Title: CCS1 – Superoxide dismutase 1 copper chaperone, Saccharomyces cerevisiae

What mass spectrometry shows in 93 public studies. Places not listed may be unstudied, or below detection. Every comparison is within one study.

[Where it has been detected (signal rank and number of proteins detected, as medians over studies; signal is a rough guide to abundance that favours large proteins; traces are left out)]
cultured cells: rank 720 of 3000 (84 studies, middle half 570 to 990)
colonies: rank 1200 of 2500 (1 study)
meiotic cells: rank 1600 of 2600 (1 study)

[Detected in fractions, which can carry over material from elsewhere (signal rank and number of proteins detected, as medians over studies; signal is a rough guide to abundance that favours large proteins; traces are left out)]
cultured cells, nucleus: rank 280 of 3300 (1 study)
cultured cells, soluble fraction: rank 430 of 2700 (2 studies, 290 to 570)
cultured cells, cytosol: rank 610 of 2600 (1 study)
cultured cells, chromatin: rank 850 of 4000 (1 study)
cultured cells, mitochondria: rank 890 of 3500 (2 studies, 750 to 1000)

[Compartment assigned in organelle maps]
cytosol: yeast cells

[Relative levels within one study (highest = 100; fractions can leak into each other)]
fractions of cultured cells: whole 100, carbonate-washed membranes 42, ER membranes, Rtn1 immunoisolation 41, crude membranes 29
fractions of cultured cells: 50 kDa filter retentate 100, 30 kDa filter retentate 75, 100 kDa filter retentate 49
fractions of cultured cells: cytosol 100, 3,000 g pellet 39, 1,000 g pellet 37, 6,000 g pellet 24, down to 78,000 g pellet 2

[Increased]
Saccharomyces cerevisiae yeast cells in beer fermentation | 24 h vs start of fermentation | 2.2x (n=2)
Saccharomyces cerevisiae chemostat cultures at dilution rate 0.2 per hour | nitrogen limitation (C/N 30) vs carbon limitation | 1.8x (n=2)
Saccharomyces cerevisiae chemostat cultures at dilution rate 0.2 per hour | nitrogen limitation (C/N 50) vs carbon limitation | 2.4x (n=2)
Saccharomyces cerevisiae chemostat cultures at dilution rate 0.2 per hour | nitrogen limitation (C/N 115) vs carbon limitation | 2.8x (n=2)
Saccharomyces cerevisiae cells | 42 °C for 60 min vs 25 °C, Hsf1-depleted Msn2/4-deleted cells | 2.3x (n=3)
Saccharomyces cerevisiae cells | 37 °C for 60 min vs 25 °C, Hsf1-depleted Msn2/4-deleted cells | 1.7x (n=3)
Saccharomyces cerevisiae cells | Hsf1 depletion with Msn2/Msn4 deletion vs wild type, at 37 °C for 60 min | 2x (n=3)
clarified lysate of Saccharomyces cerevisiae BY4742 cells from log-phase culture | desiccated and rehydrated soluble fraction vs total lysate | 1.8x (n=3)

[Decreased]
wild-type Saccharomyces cerevisiae cells grown in SCD medium | tunicamycin (4 h) vs untreated | 1.7x (n=4)
Saccharomyces cerevisiae bioethanol strain Ethanol Red grown in anaerobic glucose-limited chemostats | 12 °C vs 30 °C | 7.1x (n=3)
diploid SK1 budding yeast cells | 10 h vs 0 h in sporulation medium | 1.5x (n=3)
Saccharomyces cerevisiae BY4741 cells grown in YPD | 41°C for 4 h vs 25°C, in wild-type | 1.7x (n=3)
Saccharomyces cerevisiae cells | ethanol vs glucose as carbon source, wild type | 2.3x (n=4)
whole cells of Saccharomyces cerevisiae strain BY4741 | oleate vs glucose as carbon source | 2.2x (n=4)
haploid Saccharomyces cerevisiae cells grown in SCD medium | prior heat shock vs no heat shock, 20 h glucose starvation | 1.5x (n=4)

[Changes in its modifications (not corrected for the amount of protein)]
S218 phosphorylation (P40202): Saccharomyces cerevisiae wild-type cells grown in synthetic dextrose complete medium | nitrogen starvation vs exponential growth, wild type | 2.3x higher (n=6)